Macaca fascicularis NSFL1C (NSFL1 cofactor p47)

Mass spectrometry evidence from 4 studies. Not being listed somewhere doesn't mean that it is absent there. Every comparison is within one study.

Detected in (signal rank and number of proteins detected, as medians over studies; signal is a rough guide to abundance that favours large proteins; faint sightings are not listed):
  cerebral cortex | no. 580 of 5300 (1 study)
  spinal cord | no. 650 of 5200 (1 study)
  sperm | no. 420 of 1500 (1 study)
  liver | no. 2300 of 4300 (1 study)

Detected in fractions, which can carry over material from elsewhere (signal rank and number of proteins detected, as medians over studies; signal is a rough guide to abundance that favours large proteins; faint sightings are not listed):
  cerebral cortex, synaptosomes | no. 490 of 7900 (1 study)